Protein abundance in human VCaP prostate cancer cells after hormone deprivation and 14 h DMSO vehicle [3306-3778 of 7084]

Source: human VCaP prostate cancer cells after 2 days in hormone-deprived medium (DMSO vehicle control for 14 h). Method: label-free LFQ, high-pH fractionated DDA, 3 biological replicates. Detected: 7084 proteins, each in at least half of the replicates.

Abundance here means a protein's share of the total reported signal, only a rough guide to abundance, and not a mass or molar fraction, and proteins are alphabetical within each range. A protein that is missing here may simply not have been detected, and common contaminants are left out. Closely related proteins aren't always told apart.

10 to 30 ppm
  4-aminobutyrate aminotransferase, mitochondrial (ABAT)
  Multidrug resistance-associated protein 1 (ABCC1)
  Phosphatidylserine lipase ABHD16A (ABHD16A)
  Actin-binding LIM protein 3 (ABLIM3)
  BRISC complex subunit Abraxas 2 (ABRAXAS2)
  Acyl-coenzyme A thioesterase 8 (ACOT8)
  Lysophosphatidic acid phosphatase type 6 (ACP6)
  Adhesion G protein-coupled receptor E5 (ADGRE5)
  Adipose-secreted signaling protein (ADISSP)
  ATPase family gene 2 protein homolog A (AFG2A)
  Arf-GAP domain and FG repeat-containing protein 1 (AGFG1)
  Delta-aminolevulinic acid dehydratase (ALAD)
  CD166 antigen (ALCAM)
  RNA demethylase ALKBH5 (ALKBH5)
  Anaphase-promoting complex subunit 7 (ANAPC7)
  Ankyrin repeat and LEM domain-containing protein 2 (ANKLE2)
  Ankyrin repeat domain-containing protein 13A (ANKRD13A)
  Arf-GAP with Rho-GAP domain, ANK repeat and PH domain-containing protein 3 (ARAP3)
  Rho GTPase-activating protein 12 (ARHGAP12)
  Rho guanine nucleotide exchange factor 12 (ARHGEF12)
  E3 ubiquitin-protein ligase ARIH2 (ARIH2)
  Armadillo repeat-containing protein 6 (ARMC6)
  Damage-control phosphatase ARMT1 (ARMT1)
  Actin-related protein 2/3 complex subunit 1A (ARPC1A)
  Actin-related protein 2/3 complex subunit 5 (ARPC5)
  Beta-arrestin-1 (ARRB1)
  Arsenite methyltransferase (AS3MT)
  Arf-GAP with SH3 domain, ANK repeat and PH domain-containing protein 2 (ASAP2)
  Isoaspartyl peptidase/L-asparaginase (ASRGL1)
  Autophagy-related protein 2 homolog B (ATG2B)
  Ubiquitin-like modifier-activating enzyme ATG7 (ATG7)
  Autophagy-related protein 9A (ATG9A)
  Atlastin-1 (ATL1)
  Sarcoplasmic/endoplasmic reticulum calcium ATPase 3 (ATP2A3)
  V-type proton ATPase subunit S1 (ATP6AP1)
  V-type proton ATPase 16 kDa proteolipid subunit c (ATP6V0C)
  ATP synthase mitochondrial F1 complex assembly factor 2 (ATPAF2)
  Methylglutaconyl-CoA hydratase, mitochondrial (AUH)
  Cell death regulator Aven (AVEN)
  Late secretory pathway protein AVL9 homolog (AVL9)
  Beta-2-microglobulin (B2M)
  Beta-1,4-glucuronyltransferase 1 (B4GAT1)
  BRISC and BRCA1-A complex member 1 (BABAM1)
  Bcl-2 homologous antagonist/killer (BAK1)
  Bromodomain adjacent to zinc finger domain protein 1A (BAZ1A)
  B-cell receptor-associated protein 29 (BCAP29)
  2-oxoisovalerate dehydrogenase subunit beta, mitochondrial (BCKDHB)
  Bcl-2-like protein 1 (BCL2L1)
  BCL-6 corepressor (BCOR)
  Breakpoint cluster region protein (BCR)
  Beclin-1 (BECN1)
  Serine hydrolase BPHL (BPHL)
  Integrator complex assembly factor BRAT1 (BRAT1)
  BRI3-binding protein (BRI3BP)
  Protein Njmu-R1 (C17orf75)
  Ashwin (C2orf49)
  Cell adhesion molecule 1 (CADM1)
  Histone-arginine methyltransferase CARM1 (CARM1)
  F-actin-uncapping protein LRRC16A (CARMIL1)
  Protein CASC3 (CASC3)
  Coiled-coil domain-containing protein 22 (CCDC22)
  Coiled-coil domain-containing protein 43 (CCDC43)
  Coiled-coil domain-containing protein 50 (CCDC50)
  CD302 antigen (CD302)
  CDP-diacylglycerol--inositol 3-phosphatidyltransferase (CDIPT)
  Cyclin-dependent kinase 4 (CDK4)
  Cyclin-dependent kinase inhibitor 1B (CDKN1B)
  Cingulin-like protein 1 (CGNL1)
  Mitochondrial intermembrane space import and assembly protein 40 (CHCHD4)
  MICOS complex subunit MIC25 (CHCHD6)
  Chromodomain-helicase-DNA-binding protein 8 (CHD8)
  Secretogranin-1 (CHGB)
  Protein cholesin (CHLSN)
  Anamorsin (CIAPIN1)
  Citron Rho-interacting kinase (CIT)
  Cip1-interacting zinc finger protein (CIZ1)
  Clusterin (CLU)
  Citramalyl-CoA lyase, mitochondrial (CLYBL)
  CCR4-NOT transcription complex subunit 2 (CNOT2)
  CCR4-NOT transcription complex subunit 6 (CNOT6)
  CCR4-NOT transcription complex subunit 7 (CNOT7)
  Cytochrome c oxidase assembly factor 7 (COA7)
  Conserved oligomeric Golgi complex subunit 6 (COG6)
  Coilin (COIL)
  NADPH-dependent 3-demethoxyubiquinone 3-hydroxylase, mitochondrial (COQ7)
  Cytochrome c oxidase subunit 6B1 (COX6B1)
  Cyclic AMP-responsive element-binding protein 1 (CREB1/CREM)
  Quinone oxidoreductase-like protein 1 (CRYZL1)
  Casein kinase I isoform epsilon (CSNK1E)
  Alpha-catulin (CTNNAL1)
  Cathepsin Z (CTSZ)
  Protein CutA (CUTA)
  Cytochrome P450 2U1 (CYP2U1)
  Dephospho-CoA kinase domain-containing protein (DCAKD)
  Deoxycytidylate deaminase (DCTD)
  ATP-dependent RNA helicase DDX51 (DDX51)
  Sphingolipid delta(4)-desaturase DES1 (DEGS1)
  DENN domain-containing protein 1A (DENND1A)
  DEP domain-containing mTOR-interacting protein (DEPTOR)
  Derlin-1 (DERL1)
  Decreased expression in renal and prostate cancer protein (DERPC)
  DNA fragmentation factor subunit beta (DFFB)
  Diacylglycerol kinase epsilon (DGKE)
  Deoxyguanosine kinase, mitochondrial (DGUOK)
  7-dehydrocholesterol reductase (DHCR7)
  Dihydrofolate reductase (DHFR)
  DIS3-like exonuclease 2 (DIS3L2)
  Disks large homolog 3 (DLG3)
  DNA methyltransferase 1-associated protein 1 (DMAP1)
  Dynein axonemal assembly factor 10 (DNAAF10)
  DnaJ homolog subfamily B member 2 (DNAJB2)
  DnaJ homolog subfamily C member 21 (DNAJC21)
  Dipeptidyl peptidase 9 (DPP9)
  Cytoplasmic dynein 2 heavy chain 1 (DYNC2H1)
  Ethylmalonyl-CoA decarboxylase (ECHDC1)
  Evolutionarily conserved signaling intermediate in Toll pathway, mitochondrial (ECSIT)
  EH domain-containing protein 4 (EHD4)
  Histone-lysine N-methyltransferase EHMT2 (EHMT2)
  Probable RNA-binding protein EIF1AD (EIF1AD)
  Eukaryotic translation initiation factor 2D (EIF2D)
  Eukaryotic translation initiation factor 3 subunit K (EIF3K)
  Eukaryotic translation initiation factor 4E-binding protein 2 (EIF4EBP2)
  Eukaryotic translation initiation factor 4E transporter (EIF4ENIF1)
  EARP and GARP complex-interacting protein 1 (EIPR1)
  Engulfment and cell motility protein 2 (ELMO2)
  ELMO domain-containing protein 2 (ELMOD2)
  Cytosolic endo-beta-N-acetylglucosaminidase (ENGASE)
  Ectonucleotide pyrophosphatase/phosphodiesterase family member 5 (ENPP5)
  ENSP00000159111.3
  ENSP00000273783.3
  ENSP00000357215.4
  ENSP00000407005.1
  ENSP00000485218.1
  ENSP00000492804.1
  Nucleoside diphosphate phosphatase ENTPD5 (ENTPD5)
  Endoplasmic reticulum-Golgi intermediate compartment protein 2 (ERGIC2)
  Exocyst complex component 6B (EXOC6B)
  Exocyst complex component 8 (EXOC8)
  Junctional adhesion molecule A (F11R)
  Oxaloacetate tautomerase FAHD2A, mitochondrial (FAHD2A/FAHD2B)
  Protein FAM177A1 (FAM177A1)
  F-box only protein 21 (FBXO21)
  Adrenodoxin, mitochondrial (FDX1)
  Ketosamine-3-kinase (FN3KRP)
  Forkhead box protein O3 (FOXO3)
  Protein FRG1 (FRG1)
  Protein furry homolog-like (FRYL)
  FUN14 domain-containing protein 2 (FUNDC2)
  Large ribosomal subunit protein mL64 (GADD45GIP1)
  Galactocerebrosidase (GALC)
  Polypeptide N-acetylgalactosaminyltransferase 2 (GALNT2)
  GRIP and coiled-coil domain-containing protein 1 (GCC1)
  Glutamate--cysteine ligase regulatory subunit (GCLM)
  Glycerol kinase (GK/GK3)
  Glutaredoxin-1 (GLRX)
  Glycosyltransferase 8 domain-containing protein 1 (GLT8D1)
  GMP reductase 2 (GMPR2)
  Guanine nucleotide-binding protein-like 1 (GNL1)
  Golgin subfamily A member 1 (GOLGA1)
  Golgin subfamily A member 5 (GOLGA5)
  Vesicle transport protein GOT1B (GOLT1B)
  Golgi-associated PDZ and coiled-coil motif-containing protein (GOPC)
  GPI-anchor transamidase component GPAA1 (GPAA1)
  Protein GPR107 (GPR107)
  Probable G-protein coupled receptor 149 (GPR149)
  Glutathione peroxidase 1 (GPX1)
  General transcription factor IIH subunit 4 (GTF2H4)
  5-taurinomethyluridine-[tRNA] synthase subunit GTPB3, mitochondrial (GTPBP3)
  Guanylate cyclase soluble subunit beta-1 (GUCY1B1)
  Histone H2A type 1-B/E (H2AC4/H2AC6/H2AC25)
  HCLS1-associated protein X-1 (HAX1)
  Guanosine-3',5'-bis(diphosphate) 3'-pyrophosphohydrolase MESH1 (HDDC3)
  Haloacid dehalogenase-like hydrolase domain-containing protein 3 (HDHD3)
  Methyltransferase HEMK2 (HEMK2)
  Hepatocyte growth factor activator serine protease (HGFAC)
  Iron-sulfur cluster co-chaperone protein HscB (HSCB)
  Heat shock 70 kDa protein 4L (HSPA4L)
  Intraflagellar transport protein 70A (IFT70A)
  Intraflagellar transport protein 74 homolog (IFT74)
  Integrator complex subunit 6 (INTS6)
  Interleukin-1 receptor-associated kinase 1 (IRAK1)
  T-cell immunomodulatory protein (ITFG1)
  Intersectin-2 (ITSN2)
  Kelch repeat and BTB domain-containing protein 11 (KBTBD11)
  Lysine-specific demethylase 6A (KDM6A)
  Kinesin-like protein KIF21A (KIF21A)
  Kinesin-like protein KIF3A (KIF3A)
  Kinesin light chain 3 (KLC3)
  Histone-lysine N-methyltransferase 2C (KMT2C)
  LanC-like protein 2 (LANCL2)
  La-related protein 4 (LARP4)
  Lysocardiolipin acyltransferase 1 (LCLAT1)
  Lymphoid enhancer-binding factor 1 (LEF1)
  Leukocyte receptor cluster member 8 (LENG8)
  LLGL scribble cell polarity complex component 2 (LLGL2)
  G-protein coupled receptor-associated protein LMBRD2 (LMBRD2)
  Lysophosphatidylcholine acyltransferase 1 (LPCAT1)
  Leucine-rich repeat-containing protein 1 (LRRC1)
  Leucine-rich repeat and WD repeat-containing protein 1 (LRWD1)
  Protein LSM12 (LSM12)
  Protein LTV1 homolog (LTV1)
  Complex III assembly factor LYRM7 (LYRM7)
  Macoilin (MACO1)
  Mitotic spindle assembly checkpoint protein MAD1 (MAD1L1)
  Membrane-associated guanylate kinase, WW and PDZ domain-containing protein 1 (MAGI1)
  m-AAA protease-interacting protein 1, mitochondrial (MAIP1)
  Alpha-mannosidase 2C1 (MAN2C1)
  Beta-mannosidase (MANBA)
  Glycoprotein endo-alpha-1,2-mannosidase-like protein (MANEAL)
  Mitogen-activated protein kinase kinase kinase 7 (MAP3K7)
  Mitogen-activated protein kinase kinase kinase kinase 3 (MAP4K3)
  Methyl-CpG-binding domain protein 1 (MBD1)
  Membrane-bound glycerophospholipid O-acyltransferase 2 (MBOAT2)
  Multiple C2 and transmembrane domain-containing protein 2 (MCTP2)
  Mediator of RNA polymerase II transcription subunit 16 (MED16)
  Mediator of RNA polymerase II transcription subunit 24 (MED24)
  E3 ubiquitin-protein ligase Midline-1 (MID1)
  GATOR2 complex protein MIOS (MIOS)
  Muskelin (MKLN1)
  Malonyl-CoA decarboxylase, mitochondrial (MLYCD)
  Methylmalonic aciduria type A protein, mitochondrial (MMAA)
  Neprilysin (MME)
  ER membrane protein complex subunit 5 (MMGT1)
  Mitochondrial pyruvate carrier 2 (MPC2)
  M-phase phosphoprotein 6 (MPHOSPH6)
  Large ribosomal subunit protein uL14m (MRPL14)
  Large ribosomal subunit protein uL2m (MRPL2)
  Large ribosomal subunit protein uL30m (MRPL30)
  Large ribosomal subunit protein mL40 (MRPL40)
  Small ribosomal subunit protein uS10m (MRPS10)
  Small ribosomal subunit protein uS17m (MRPS17)
  Small ribosomal subunit protein mS26 (MRPS26)
  Small ribosomal subunit protein mS33 (MRPS33)
  DNA mismatch repair protein Msh3 (MSH3)
  Phosphatidylinositol-3-phosphate phosphatase MTMR1 (MTMR1)
  Myotubularin-related protein 12 (MTMR12)
  Nucleus accumbens-associated protein 1 (NACC1)
  Alpha-N-acetylglucosaminidase (NAGLU)
  Gamma-soluble NSF attachment protein (NAPG)
  Neurobeachin (NBEA)
  Neurobeachin-like protein 2 (NBEAL2)
  SH2/SH3 adapter protein NCK1 (NCK1)
  Nucleoporin NDC1 (NDC1)
  NADH dehydrogenase [ubiquinone] 1 beta subcomplex subunit 5, mitochondrial (NDUFB5)
  NADH dehydrogenase [ubiquinone] iron-sulfur protein 6, mitochondrial (NDUFS6)
  NADH dehydrogenase [ubiquinone] iron-sulfur protein 7, mitochondrial (NDUFS7)
  Serine/threonine-protein kinase Nek7 (NEK7)
  Nuclear factor NF-kappa-B p100 subunit (NFKB2)
  NF-X1-type zinc finger protein NFXL1 (NFXL1)
  NF-kappa-B-repressing factor (NKRF)
  NACHT, LRR and PYD domains-containing protein 2 (NLRP2)
  60S ribosomal export protein NMD3 (NMD3)
  RNA-binding protein NOB1 (NOB1)
  BOS complex subunit NOMO1 (NOMO1)
  Nucleolar protein 9 (NOP9)
  Neurogenic locus notch homolog protein 2 (NOTCH2)
  Nucleoplasmin-3 (NPM3)
  Histone-lysine N-methyltransferase NSD3 (NSD3)
  5-cytosine rRNA methyltransferase NSUN4 (NSUN4)
  N-terminal Xaa-Pro-Lys N-methyltransferase 1 (NTMT1)
  Uridine diphosphate glucose pyrophosphatase NUDT14 (NUDT14)
  Nucleotide triphosphate diphosphatase NUDT15 (NUDT15)
  Nuclear pore complex protein Nup153 (NUP153)
  Occludin (OCLN)
  Protein odr-4 homolog (ODR4)
  2-oxoglutarate dehydrogenase-like, mitochondrial (OGDHL)
  Oxysterol-binding protein-related protein 1 (OSBPL1A)
  Oxysterol-binding protein-related protein 9 (OSBPL9)
  Ubiquitin thioesterase otulin (OTULIN)
  Pantothenate kinase 2, mitochondrial (PANK2)
  Presenilin-associated rhomboid-like protein, mitochondrial (PARL)
  Protein mono-ADP-ribosyltransferase PARP9 (PARP9)
  Alpha-parvin (PARVA)
  InaD-like protein (PATJ)
  Pericentriolar material 1 protein (PCM1)
  Pericentrin (PCNT)
  Prenylcysteine oxidase 1-like (PCYOX1L)
  3-phosphoinositide-dependent protein kinase 1 (PDPK1)
  Peroxisomal trans-2-enoyl-CoA reductase (PECR)
  6-phosphofructo-2-kinase/fructose-2,6-bisphosphatase 2 (PFKFB2)
  Geranylgeranyl transferase type-1 subunit beta (PGGT1B)
  Glycerol-3-phosphate phosphatase (PGP)
  Phosphatase and actin regulator 4 (PHACTR4)
  PHD finger-like domain-containing protein 5A (PHF5A)
  GPI-anchor transamidase (PIGK)
  PIH1 domain-containing protein 1 (PIH1D1)
  Phosphatidylinositol 3-kinase catalytic subunit type 3 (PIK3C3)
  Peptidyl-prolyl cis-trans isomerase NIMA-interacting 4 (PIN4)
  Phosphatidylinositol 4-phosphate 5-kinase type-1 alpha (PIP5K1A)
  Platelet-activating factor acetylhydrolase (PLA2G7)
  Multifunctional procollagen lysine hydroxylase and glycosyltransferase LH3 (PLOD3)
  Mismatch repair endonuclease PMS2 (PMS2)
  Patatin-like phospholipase domain-containing protein 2 (PNPLA2)
  Patatin-like phospholipase domain-containing protein 4 (PNPLA4)
  DNA polymerase alpha catalytic subunit (POLA1)
  DNA-directed RNA polymerase I subunit RPA43 (POLR1F)
  DNA-directed RNA polymerase II subunit RPB7 (POLR2G)
  Serum paraoxonase/arylesterase 2 (PON2)
  Peptidyl-prolyl cis-trans isomerase G (PPIG)
  Protein phosphatase 1F (PPM1F)
  Protoporphyrinogen oxidase (PPOX)
  Neurabin-1 (PPP1R9A)
  Serine/threonine-protein phosphatase 4 regulatory subunit 1 (PPP4R1)
  Serine/threonine-protein phosphatase 6 regulatory subunit 2 (PPP6R2)
  Proline-rich protein PRCC (PRCC)
  Guanine nucleotide-exchange factor SEC12 (PREB)
  Prolyl endopeptidase-like (PREPL)
  DNA primase large subunit (PRIM2)
  5'-AMP-activated protein kinase subunit beta-1 (PRKAB1)
  Serine/threonine-protein kinase D1 (PRKD1)
  Serine/threonine-protein kinase D2 (PRKD2)
  Ribose-phosphate pyrophosphokinase 1 (PRPS1)
  Proline-rich protein 12 (PRR12)
  Prostamide/prostaglandin F synthase (PRXL2B)
  PH and SEC7 domain-containing protein 3 (PSD3)
  26S proteasome non-ATPase regulatory subunit 10 (PSMD10)
  Proteasome assembly chaperone 1 (PSMG1)
  Polypyrimidine tract-binding protein 2 (PTBP2)
  Prostaglandin F2 receptor negative regulator (PTGFRN)
  Tyrosine-protein phosphatase non-receptor type 1 (PTPN1)
  Tyrosine-protein phosphatase non-receptor type 12 (PTPN12)
  Tyrosine-protein phosphatase non-receptor type 2 (PTPN2)
  Tyrosine-protein phosphatase non-receptor type 9 (PTPN9)
  Pumilio homolog 2 (PUM2)
  Queuine tRNA-ribosyltransferase catalytic subunit 1 (QTRT1)
  Ras-related protein Rab-2B (RAB2B)
  Geranylgeranyl transferase type-2 subunit alpha (RABGGTA)
  Rac GTPase-activating protein 1 (RACGAP1)
  Ran-binding protein 10 (RANBP10)
  Ras-related protein Rap-2b (RAP2B)
  RNA binding protein fox-1 homolog 2 (RBFOX2/RBFOX1)
  RNA-binding protein 45 (RBM45)
  RNA 3'-terminal phosphate cyclase-like protein (RCL1)
  Retinol dehydrogenase 14 (RDH14)
  DNA-binding protein RFX5 (RFX5)
  Ral guanine nucleotide dissociation stimulator-like 2 (RGL2)
  Chaperone Ric-8B (RIC8B)
  RILP-like protein 1 (RILPL1)
  RAB7A-interacting MON1-CCZ1 complex subunit 1 (RIMOC1)
  E3 ubiquitin-protein ligase RNF126 (RNF126)
  E3 ubiquitin-protein ligase RNF14 (RNF14)
  mRNA-capping enzyme (RNGTT)
  RNA polymerase II-associated protein 1 (RPAP1)
  Ribosome production factor 1 (RPF1)
  Large ribosomal subunit protein eL43 (RPL37A)
  Ribosomal protein S6 kinase alpha-5 (RPS6KA5)
  Retinoic acid receptor RXR-alpha (RXRA)
  Protein Smaug homolog 2 (SAMD4B)
  Histone deacetylase complex subunit SAP130 (SAP130)
  Protein SCAI (SCAI)
  Scinderin (SCIN)
  Protein SCO2 homolog, mitochondrial (SCO2)
  Secernin-3 (SCRN3)
  Stromal cell-derived factor 2-like protein 1 (SDF2L1)
  Serine dehydratase-like (SDSL)
  SEC14-like protein 2 (SEC14L2)
  Sentrin-specific protease 3 (SENP3)
  Septin-10 (SEPTIN10)
  Sestrin-3 (SESN3)
  Histone-lysine N-methyltransferase SETD7 (SETD7)
  Histone-lysine N-methyltransferase SETDB1 (SETDB1)
  Splicing factor 3B subunit 5 (SF3B5)
  Small G protein signaling modulator 3 (SGSM3)
  SH3 and multiple ankyrin repeat domains protein 2 (SHANK2)
  SLAIN motif-containing protein 2 (SLAIN2)
  Monocarboxylate transporter 10 (SLC16A10)
  Long-chain fatty acid transport protein 3 (SLC27A3)
  Long-chain fatty acid transport protein 4 (SLC27A4)
  Solute carrier family 2, facilitated glucose transporter member 1 (SLC2A1)
  Electrogenic sodium bicarbonate cotransporter 1 (SLC4A4)
  Sarcolemmal membrane-associated protein (SLMAP)
  Ribosome biogenesis protein SLX9 homolog (SLX9)
  Serine/threonine-protein kinase SMG1 (SMG1)
  Nonsense-mediated mRNA decay factor SMG8 (SMG8)
  Nonsense-mediated mRNA decay factor SMG9 (SMG9)
  Sphingomyelin phosphodiesterase (SMPD1)
  Beta-2-syntrophin (SNTB2)
  Sorbin and SH3 domain-containing protein 2 (SORBS2)
  Spermatogenesis-associated serine-rich protein 2 (SPATS2)
  Signal peptidase complex subunit 1 (SPCS1)
  SAM pointed domain-containing Ets transcription factor (SPDEF)
  Cytospin-A (SPECC1L)
  Maspardin (SPG21)
  28S rRNA (uridine-N(3))-methyltransferase (SPOUT1)
  SPRY domain-containing protein 7 (SPRYD7)
  Serine palmitoyltransferase 2 (SPTLC2)
  Squalene monooxygenase (SQLE)
  S1 RNA-binding domain-containing protein 1 (SRBD1)
  Signal recognition particle receptor subunit alpha (SRPRA)
  Serine/arginine-rich splicing factor 8 (SRSF8)
  STAM-binding protein (STAMBP)
  START domain-containing protein 10 (STARD10)
  STARD3 N-terminal-like protein (STARD3NL)
  Signal transducer and activator of transcription 2 (STAT2)
  STE20/SPS1-related proline-alanine-rich protein kinase (STK39)
  Striatin-interacting protein 1 (STRIP1)
  Striatin-3 (STRN3)
  E3 ubiquitin-protein ligase CHIP (STUB1)
  Sulfite oxidase, mitochondrial (SUOX)
  Surfeit locus protein 2 (SURF2)
  Pre-mRNA-splicing factor SYF2 (SYF2)
  Synaptojanin-2 (SYNJ2)
  KICSTOR complex protein SZT2 (SZT2)
  Transforming acidic coiled-coil-containing protein 2 (TACC2)
  Translational activator of cytochrome c oxidase 1 (TACO1)
  Transcription initiation factor TFIID subunit 4 (TAF4)
  Transcription initiation factor TFIID subunit 7 (TAF7)
  Transcription initiation factor TFIID subunit 9B (TAF9B)
  Serine/threonine-protein kinase TAO3 (TAOK3)
  Deoxyribonuclease TATDN1 (TATDN1)
  Transcription elongation factor A protein-like 4 (TCEAL4)
  Tyrosyl-DNA phosphodiesterase 1 (TDP1)
  Transcription elongation factor, mitochondrial (TEFM)
  Telomeric repeat-binding factor 2-interacting protein 1 (TERF2IP)
  tRNA (guanine(6)-N(2))-methyltransferase THUMP3 (THUMPD3)
  Transmembrane 9 superfamily member 1 (TM9SF1)
  Bax inhibitor 1 (TMBIM6)
  Putative divalent cation/proton antiporter TMEM165 (TMEM165)
  Transmembrane protein 205 (TMEM205)
  Transmembrane protein 41B (TMEM41B)
  Mechanosensitive cation channel TMEM63B (TMEM63B)
  DGAT1/2-independent enzyme synthesizing storage lipids (TMEM68)
  TOM1-like protein 2 (TOM1L2)
  Trafficking protein particle complex subunit 1 (TRAPPC1)
  Trafficking protein particle complex subunit 11 (TRAPPC11)
  Trafficking protein particle complex subunit 12 (TRAPPC12)
  Tripartite motif-containing protein 26 (TRIM26)
  E3 ubiquitin-protein ligase TRIM36 (TRIM36)
  tRNA (guanine(26)-N(2))-dimethyltransferase (TRMT1)
  tRNA (uracil-5-)-methyltransferase homolog A (TRMT2A)
  tRNA (adenine(58)-N(1))-methyltransferase, mitochondrial (TRMT61B)
  Tetraspanin-3 (TSPAN3)
  Tetraspanin-8 (TSPAN8)
  Thiosulfate:glutathione sulfurtransferase (TSTD1)
  TELO2-interacting protein 2 (TTI2)
  Gamma-tubulin complex component 2 (TUBGCP2)
  Gamma-taxilin (TXLNG)
  Ubiquitin-associated domain-containing protein 1 (UBAC1)
  Ubiquitin-conjugating enzyme E2 G2 (UBE2G2)
  Ubiquitin-conjugating enzyme E2 Q1 (UBE2Q1)
  Uridine-cytidine kinase 2 (UCK2)
  Uridine-cytidine kinase-like 1 (UCKL1)
  BRCA1-A complex subunit RAP80 (UIMC1)
  Protein unc-13 homolog B (UNC13B)
  Ubiquinol-cytochrome c reductase complex assembly factor 2 (UQCC2)
  Nucleolar pre-ribosomal-associated protein 1 (URB1)
  Ubiquitin carboxyl-terminal hydrolase 16 (USP16)
  Ubiquitin carboxyl-terminal hydrolase 25 (USP25)
  Ubiquitin carboxyl-terminal hydrolase 40 (USP40)
  Vesicle-associated membrane protein 7 (VAMP7)
  Vascular endothelial zinc finger 1 (VEZF1)
  Intermembrane lipid transfer protein VPS13D (VPS13D)
  Vam6/Vps39-like protein (VPS39)
  Vacuolar protein sorting-associated protein 8 homolog (VPS8)
  Vesicle transport through interaction with t-SNAREs homolog 1B (VTI1B)
  tRNA (34-2'-O)-methyltransferase regulator WDR6 (WDR6)
  Bifunctional 3'-5' exonuclease/ATP-dependent helicase WRN (WRN)
  Exportin-4 (XPO4)
  Transcriptional repressor protein YY1 (YY1)
  Zinc finger CCCH domain-containing protein 18 (ZC3H18)
  Zinc finger CCHC domain-containing protein 3 (ZCCHC3)
  E3 ubiquitin-protein ligase ZFP91 (ZFP91)
  Zinc finger protein with KRAB and SCAN domains 1 (ZKSCAN1)
  Zinc finger protein 24 (ZNF24)
  Zinc finger protein 316 (ZNF316)
  Zinc finger protein 384 (ZNF384)
  Zinc finger protein 445 (ZNF445)
  Zinc finger protein 462 (ZNF462)
  Zinc finger protein 483 (ZNF483)
  Zinc finger protein 609 (ZNF609)
  Zinc finger protein 614 (ZNF614)
  Zinc finger protein 787 (ZNF787)
  Zinc finger protein 830 (ZNF830)